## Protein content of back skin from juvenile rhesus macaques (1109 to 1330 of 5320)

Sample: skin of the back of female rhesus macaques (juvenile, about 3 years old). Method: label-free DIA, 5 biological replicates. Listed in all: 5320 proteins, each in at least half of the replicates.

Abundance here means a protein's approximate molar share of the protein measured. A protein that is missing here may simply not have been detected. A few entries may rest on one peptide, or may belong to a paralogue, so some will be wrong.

  MAPK3 Mitogen-activated protein kinase [H9F856] | 50 ppm
  HARS1 Histidine--tRNA ligase, cytoplasmic [G7MUZ2] | 50 ppm
  PDLIM4 PDZ and LIM domain protein 4 [F7H1G7] | 50 ppm
  RTRAF RNA transcription, translation and transport factor protein [F7E9I3] | 50 ppm
  PAK2 non-specific serine/threonine protein kinase [F7GWI2] | 50 ppm
  DNM1L Dynamin-1-like protein [F7GI57] | 50 ppm
  UBXN6 UBX domain-containing protein 6 [F6VEF6] | 50 ppm
  A0A1D5QWM5 | 50 ppm
  EGK_13264 Carbonyl reductase (NADPH) [G7MMT6] | 50 ppm
  A0A1D5QS01 | 50 ppm
  TMEM198 Transmembrane protein 198 [H9EU83] | 50 ppm
  SERPINF2 Serpin family F member 2 [A0A1D5Q727] | 50 ppm
  EGK_20384 Peptidyl-prolyl cis-trans isomerase D [G7NSZ6] | 50 ppm
  SORBS1 Sorbin and SH3 domain containing 1 [F6QIE9] | 50 ppm
  F7BA07 | 50 ppm
  A0A1D5RF77 | 50 ppm
  ACOT7 palmitoyl-CoA hydrolase [A0A1D5QII6] | 50 ppm
  VPS4B vesicle-fusing ATPase [A0A1D5RI68] | 49 ppm
  EGK_01687 40S ribosomal protein S25 [G7MEN0] | 49 ppm
  SEC31A Protein transport protein Sec31A [F6TGH7] | 49 ppm
  RTN2 Reticulon [F7HC61] | 49 ppm
  ZNF37A Zinc finger protein 37A [F7HJB4] | 49 ppm
  IDE Insulin-degrading enzyme [F7EFL5] | 49 ppm
  A0A1D5Q231 | 49 ppm
  A0A1D5Q3F3 | 49 ppm
  LOC703365 Heterogeneous nuclear ribonucleoprotein H2 [F7BG13] | 49 ppm
  OPLAH 5-oxoprolinase, ATP-hydrolysing [F6XQF8] | 49 ppm
  F7FG46 Thioredoxin domain-containing protein 12 | 49 ppm
  NASP Nuclear autoantigenic sperm protein [F7F508] | 49 ppm
  EGK_01310 Cornifin [G7MDP7] | 49 ppm
  OMA1 Tumor-associated calcium signal transducer 2 [F7GC38] | 49 ppm
  MTA3 Metastasis associated 1 family member 3 [A0A1D5QQI1] | 49 ppm
  DSG4 Desmoglein 4 [F7GSK7] | 49 ppm
  EMILIN1 EMILIN-1 [F7GPS2] | 49 ppm
  KNG1 Kininogen 1 [A0A1D5RJ77] | 49 ppm
  TST Sulfurtransferase [F7ENR1] | 49 ppm
  LYZF1 Lysozyme C [G7N7L9] | 49 ppm
  PRPF19 Pre-mRNA-processing factor 19 [G7ND29] | 48 ppm
  A0A1D5Q8W3 | 48 ppm
  GPD2 Glycerol-3-phosphate dehydrogenase [A0A1D5RJ98] | 48 ppm
  KIF5B Kinesin-like protein [F6TKP6] | 48 ppm
  EIF2S1 Eukaryotic translation initiation factor 2 subunit 1 [F7EFD7] | 48 ppm
  F6S5A2 | 48 ppm
  EGK_15956 All-trans-retinol dehydrogenase [NAD(+)] ADH7 [G7MTH6] | 48 ppm
  A0A1D5Q1B7 | 48 ppm
  A0A1D5RC58 | 48 ppm
  F7BZB2 | 48 ppm
  F7EZU2 | 48 ppm
  CAND1 Cullin associated and neddylation dissociated 1 [H9EMN0] | 47 ppm
  A0A1D5QJE0 | 47 ppm
  EGK_10683 Hormone-sensitive lipase [G7NLL9] | 47 ppm
  F7GJF0 | 47 ppm
  F6ZGX8 | 47 ppm
  F7F880 | 47 ppm
  RUVBL2 RuvB-like helicase [F6ZV45] | 47 ppm
  A0A1D5QP85 | 47 ppm
  HSD17B4 Peroxisomal multifunctional enzyme type 2 [H9Z8E0] | 47 ppm
  HEBP2 Heme-binding protein 2 [F7H872] | 47 ppm
  S100A8 Protein S100 [F6QJD8] | 47 ppm
  A0A1D5Q2L0 | 47 ppm
  LOC706480 Nucleosome assembly protein 1-like 1 [A0A1D5Q8B6] | 47 ppm
  F7EF31 | 47 ppm
  GSS Glutathione synthetase [F7EMC7] | 47 ppm
  LRRC59 Leucine-rich repeat-containing protein 59 [F7HBZ3] | 47 ppm
  A0A1D5RGV4 | 47 ppm
  GPX4 Glutathione peroxidase [A0A1D5Q3A0] | 46 ppm
  EGK_18791 Onconeuronal antigen Ma2 [G7N0R3] | 46 ppm
  MAT2B Methionine adenosyltransferase 2 subunit beta [F6RZ93] | 46 ppm
  EGK_00504 Serine-threonine kinase receptor-associated protein [G7MI87] | 46 ppm
  TPT1 Translationally-controlled tumor protein [A0A1D5R125] | 46 ppm
  ATP1B3 Sodium/potassium-transporting ATPase subunit beta [F6WUB1] | 46 ppm
  EGK_21185 NAD(P) transhydrogenase, mitochondrial [G8F1B8] | 46 ppm
  EGK_10413 Peptidyl-prolyl cis-trans isomerase [G7NLF2] | 46 ppm
  HSPA4 Heat shock 70 kDa protein 4 [A0A1D5QUV8] | 46 ppm
  A0A1D5QLC1 | 46 ppm
  G7MRJ7 | 46 ppm
  KARS Lysine--tRNA ligase [F6TVH1] | 46 ppm
  GLRX3 Glutaredoxin-3 [F7HH37] | 46 ppm
  C10orf116 Adipose specific 2 [F7H4Y0] | 46 ppm
  SERPINB1 Leukocyte elastase inhibitor [A0A1D5RIS2] | 46 ppm
  A0A1D5QGA7 | 46 ppm
  A0A1D5RFA3 | 46 ppm
  F6Q6L1 | 46 ppm
  PCYOX1 Prenylcysteine oxidase 1 [F7HQU2] | 46 ppm
  EHD4 EH domain containing 4 [F7HAE5] | 46 ppm
  ATP6V1B2 Vacuolar proton pump subunit B [F7GLJ4] | 46 ppm
  F7HQL2 | 45 ppm
  FDPS Farnesyl pyrophosphate synthase [F7FI27] | 45 ppm
  COPB1 Coatomer subunit beta [G7NDV5] | 45 ppm
  F7F0H8 | 45 ppm
  CRK Adapter molecule crk [H9FQ57] | 45 ppm
  A0A1D5QY25 | 45 ppm
  A0A1Z2TI05 Immunglobulin light chain variable region | 45 ppm
  USMG5 Up-regulated during skeletal muscle growth protein 5 [F7FIY7] | 45 ppm
  HSP90AA1 Heat shock protein HSP 90-alpha isoform 2 [H9F7Z4] | 45 ppm
  A0A1D5QB27 | 45 ppm
  A0A1D5RBQ9 | 45 ppm
  CCDC6 Coiled-coil domain containing 6 [A0A1D5RKH8] | 45 ppm
  EGK_12054 Coatomer subunit beta' [G7MJN0] | 45 ppm
  SLC25A12 Calcium-binding mitochondrial carrier protein Aralar1 [F7F2U3] | 45 ppm
  CTSV Cathepsin V [F6U683] | 45 ppm
  A0A1D5R0P8 | 45 ppm
  SERPINB9 Serpin B9 [F7HA35] | 45 ppm
  MYBPH Myosin-binding protein H [F6VLG5] | 45 ppm
  EDF1 Endothelial differentiation-related factor 1 [F7DDM7] | 45 ppm
  F7BPT8 | 44 ppm
  F11R Junctional adhesion molecule A [F6V2A5] | 44 ppm
  EGK_14738 Complement factor B [G7MRL4] | 44 ppm
  A0A1D5Q311 | 44 ppm
  NDRG1 N-myc downstream regulated 1 [F6SHZ8] | 44 ppm
  EGK_16310 Tubulin beta chain [G7MSG6] | 44 ppm
  RTN1 Reticulon [F7HG99] | 44 ppm
  TOR1AIP1 Torsin-1A-interacting protein 1 [F6TYB6] | 44 ppm
  A0A1D5Q8A0 | 44 ppm
  MICALL2 MICAL like 2 [F7E845] | 44 ppm
  PRXL2A Peroxiredoxin-like 2A [H9Z3J8] | 44 ppm
  APOB Apolipoprotein B-100 [A0A1D5QKX6] | 44 ppm
  EGK_07904 Osteomodulin [F6TDZ4] | 44 ppm
  PRPS2 Ribose-phosphate pyrophosphokinase 2 [F6U0X8] | 44 ppm
  PSMC2 26S proteasome regulatory subunit 7 [H9FXE8] | 44 ppm
  A0A1D5R167 | 44 ppm
  SRPX Sushi repeat containing protein X-linked [F6ZFL9] | 44 ppm
  ECM1 Extracellular matrix protein 1 [F7H532] | 43 ppm
  CPNE8 Copine 8 [A0A1D5QVL9] | 43 ppm
  ANK2 Ankyrin 2 [A0A1D5QNP6] | 43 ppm
  A0A1D5R6M4 | 43 ppm
  EGK_06286 Protein FAM180B [G7NDF1] | 43 ppm
  A0A1D5QG24 | 43 ppm
  PSAT1 Phosphoserine aminotransferase [F7H2J8] | 43 ppm
  A0A1D5Q656 | 43 ppm
  EGK_12444 Sarcalumenin [G7NPI4] | 43 ppm
  LRRC47 Leucine-rich repeat-containing protein 47 [H9F6E2] | 43 ppm
  VMA21 Vacuolar ATPase assembly integral membrane protein VMA21 [F7FG76] | 43 ppm
  F7EJW4 NADH dehydrogenase [ubiquinone] iron-sulfur protein 5 | 43 ppm
  CD47 Leukocyte surface antigen CD47 [F7A802] | 43 ppm
  RARS1 Arginine--tRNA ligase, cytoplasmic [F7ED88] | 43 ppm
  BZW2 eIF5-mimic protein 1 [F7HNR9] | 43 ppm
  A0A1D5QVJ5 | 42 ppm
  A0A1D5RAM0 | 42 ppm
  PSMD11 26S proteasome non-ATPase regulatory subunit 11 [G7NGU5] | 42 ppm
  FAR2 Fatty acyl-CoA reductase [F7AH86] | 42 ppm
  COPS8 COP9 signalosome complex subunit 8 [A0A1D5Q9S9] | 42 ppm
  EGK_11665 Collagen alpha-1(VII) chain [G7MIP9] | 42 ppm
  CEPT1 Choline/ethanolaminephosphotransferase 1 [F7HL54] | 42 ppm
  F7HQT5 | 42 ppm
  CLIC4 Chloride intracellular channel protein [F6PP70] | 42 ppm
  NHP2 H/ACA ribonucleoprotein complex subunit 2 [I0FLZ7] | 42 ppm
  EGK_09812 Basigin [G7NKX1] | 42 ppm
  A0A1D5QW22 | 42 ppm
  PRKDC DNA-dependent protein kinase catalytic subunit [H9F7A9] | 42 ppm
  MBNL1 Muscleblind like splicing regulator 1 [A0A1D5R953] | 42 ppm
  LZIC Protein LZIC [G7MGT6] | 42 ppm
  GYG1 glycogenin glucosyltransferase [A0A1D5RA91] | 42 ppm
  EIF3B Eukaryotic translation initiation factor 3 subunit B [F6RP77] | 42 ppm
  TGFB1I1 Transforming growth factor beta-1-induced transcript 1 protein [A0A1D5QK16] | 42 ppm
  SPINK5 Serine peptidase inhibitor Kazal type 5 [F6VTF2] | 41 ppm
  HDHD2 Haloacid dehalogenase-like hydrolase domain-containing protein 2 [H9EV26] | 41 ppm
  RAP1B small monomeric GTPase [A0A1D5QWX3] | 41 ppm
  EGK_07118 Thymocyte nuclear protein 1 [G7ND69] | 41 ppm
  G7NSK0 | 41 ppm
  ACADS Short-chain specific acyl-CoA dehydrogenase, mitochondrial [F6TRA8] | 41 ppm
  LRPPRC Leucine-rich PPR motif-containing protein, mitochondrial [H9FNG0] | 41 ppm
  EGK_12206 LIM zinc-binding domain-containing protein [G7MK81] | 41 ppm
  CYB5A Cytochrome b5 [A0A1D5Q2B7] | 41 ppm
  A0A0H4LJN0 Immunglobulin light chain variable region | 41 ppm
  F6W8L6 | 41 ppm
  F7H0U8 | 41 ppm
  PTGDS Prostaglandin-H2 D-isomerase [F7EEW0] | 41 ppm
  F7AD80 | 41 ppm
  COX8A Cytochrome c oxidase subunit 8 [F6T9S8] | 41 ppm
  BCR BCR activator of RhoGEF and GTPase [F6SE57] | 41 ppm
  A0A1D5R3E6 | 41 ppm
  A0A1D5QZ96 | 41 ppm
  F7HGE0 | 41 ppm
  EIF6 Eukaryotic translation initiation factor 6 [G7N4Z7] | 41 ppm
  G7MIX9 | 41 ppm
  PSMB2 Proteasome subunit beta [F6XJL9] | 40 ppm
  SNX2 Sorting nexin-2 [F7CPF6] | 40 ppm
  A0A0H4LDU1 Immunglobulin light chain variable region | 40 ppm
  ETHE1 Persulfide dioxygenase ETHE1, mitochondrial [G7NM78] | 40 ppm
  SF3A3 Splicing factor 3A subunit 3 [G7MFY2] | 40 ppm
  A0A1D5R5M1 | 40 ppm
  KRT72 Keratin 5 [A0A1D5RKK9] | 40 ppm
  COX6C Cytochrome c oxidase subunit 6C [F7HLV2] | 40 ppm
  F6PV37 | 40 ppm
  EGK_15354 FERM domain-containing protein [G7MQD7] | 40 ppm
  SERPINB6 Serpin B6 [A0A1D5QMN6] | 40 ppm
  ACACB acetyl-CoA carboxylase [H9F7K7] | 40 ppm
  SRP14 Signal recognition particle 14 kDa protein [A0A1D5RHB4] | 40 ppm
  IARS2 Isoleucine--tRNA ligase, mitochondrial [F7CVI4] | 40 ppm
  HSDL2 Hydroxysteroid dehydrogenase-like protein 2 [F6PT11] | 40 ppm
  MTDH Metadherin [A0A1D5QDU1] | 40 ppm
  SNX9 Sorting nexin [A0A1D5QX94] | 40 ppm
  F6STY8 | 40 ppm
  IMMT MICOS complex subunit MIC60 [H9ESC3] | 40 ppm
  F6ZH99 | 40 ppm
  A0A1D5QDQ9 | 40 ppm
  HTRA2 Serine protease HTRA2, mitochondrial [F6UNR7] | 39 ppm
  F1D882 Anti-quaternary epitope monoclonal antibody heavy chain | 39 ppm
  NDUFB8 NADH dehydrogenase [ubiquinone] 1 beta subcomplex subunit 8, mitochondrial [F7H444] | 39 ppm
  A0A1D5Q1M3 | 39 ppm
  EGK_05989 Dr1-associated corepressor [G7NC77] | 39 ppm
  EGK_04242 Serine/threonine-protein kinase TAO3 [G7N5S1] | 39 ppm
  SPARC SPARC [G7MVP0] | 39 ppm
  LYPLA1 Acyl-protein thioesterase 1 [A0A1D5Q5J5] | 39 ppm
  A0A1D5QJB5 | 39 ppm
  CYC1 Cytochrome c1, heme protein, mitochondrial [F7DMP6] | 39 ppm
  SEPTIN10 Septin 10 [A0A1D5QPP0] | 39 ppm
  NUBP1 Cytosolic Fe-S cluster assembly factor NUBP1 [F7BT11] | 39 ppm
  LOC716161 Thymidine phosphorylase [F7GLL4] | 39 ppm
  F7BC73 15-oxoprostaglandin 13-reductase | 39 ppm
  UFC1 Ubiquitin-fold modifier-conjugating enzyme 1 [H9ELX9] | 39 ppm
  BAX Apoptosis regulator BAX [F6ZV71] | 39 ppm
  MYOZ2 Myozenin 2 [F7E1Z8] | 39 ppm
  GTF2I General transcription factor II-I [A0A1D5Q4U1] | 39 ppm
  A0A1D5QKX0 | 39 ppm
  A0A1D5QDR3 | 39 ppm
  PLBD1 Phospholipase B-like [F6TC57] | 39 ppm
  PSMD14 26S proteasome non-ATPase regulatory subunit 14 [A0A1D5Q405] | 39 ppm
  A0A1D5QTJ7 | 38 ppm
  A0A1D5QN88 | 38 ppm
  HNRNPA0 Heterogeneous nuclear ribonucleoprotein A0 [F7HKT8] | 38 ppm